# Pseudomonas aeruginosa bauC (Malonate-semialdehyde dehydrogenase)

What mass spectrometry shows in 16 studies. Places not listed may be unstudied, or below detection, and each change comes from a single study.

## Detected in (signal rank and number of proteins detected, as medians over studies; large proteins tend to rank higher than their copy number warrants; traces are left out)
• cultured cells (Pseudomonas aeruginosa with Pseudomonas phage WCHPA-P1) — #460 of 3400 (1 study)
• cultured cells — #630 of 2500 (12 studies, middle half 380 to 760)
• cultured cells (Pseudomonas aeruginosa with Pseudomonas phage phiKZ) — #820 of 3000 (2 studies, 740 to 900)
• intracellular in epithelial cells (Pseudomonas aeruginosa with Homo sapiens) — #2500 of 4200 (1 study)

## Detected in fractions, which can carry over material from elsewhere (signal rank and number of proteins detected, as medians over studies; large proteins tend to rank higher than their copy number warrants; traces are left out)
• cultured cells, membranes — #490 of 3600 (1 study)

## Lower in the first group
• oxaborole-resistant mutant 5 vs wild type — Pseudomonas aeruginosa cultured in LB medium to early stationary phase — 1.6-fold (n=4)
• oxaborole-resistant mutant 7 vs wild type — Pseudomonas aeruginosa cultured in LB medium to early stationary phase — 1.7-fold (n=4)
• oxaborole-resistant mutant 10 vs wild type — Pseudomonas aeruginosa cultured in LB medium to early stationary phase — 1.5-fold (n=4)
• oxaborole-resistant mutant 11 vs wild type — Pseudomonas aeruginosa cultured in LB medium to early stationary phase — 1.6-fold (n=4)

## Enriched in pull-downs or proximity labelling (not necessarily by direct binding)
• DXPS-ABP 1 adduct pull-down vs biotin control — pull-downs from Pseudomonas aeruginosa PAO1 lysate with immobilized DXPS-ABP 1 adducts — 2.2-fold (n=3, technical repeats)